**Methyl jasmonate pre-treatment of caterpillar-fed Brassica nigra leaves: polar metabolites**

Black mustard (Brassica nigra) plants were sprayed with methyl jasmonate, a hormone that primes anti-herbivore defences, three days before Pieris brassicae caterpillars were allowed to feed on them for five days. Other plants received caterpillars without the hormone pre-treatment. Leaf polar metabolites were compared by gas chromatography–mass spectrometry.

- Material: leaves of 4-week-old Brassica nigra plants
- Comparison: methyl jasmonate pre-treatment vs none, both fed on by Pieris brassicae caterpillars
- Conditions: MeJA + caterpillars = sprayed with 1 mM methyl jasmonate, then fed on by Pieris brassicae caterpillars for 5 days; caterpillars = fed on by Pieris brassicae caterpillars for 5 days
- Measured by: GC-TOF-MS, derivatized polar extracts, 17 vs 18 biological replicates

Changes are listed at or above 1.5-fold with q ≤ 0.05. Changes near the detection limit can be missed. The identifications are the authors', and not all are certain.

Of 57 compounds compared, 1 was higher and none lower in “MeJA + caterpillars” than in “caterpillars”.

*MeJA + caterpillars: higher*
molecule,fold change,consistent replicates
Maltotriose,2.2x,17/17

Once caterpillars have fed, the clearest effect of a prior methyl jasmonate spray on the primary metabolites covered here is a rise in the trisaccharide maltotriose. Defence compounds such as the glucosinolate sinigrin are not covered by this gas chromatography panel, so any effect of pre-treatment on them cannot be seen here.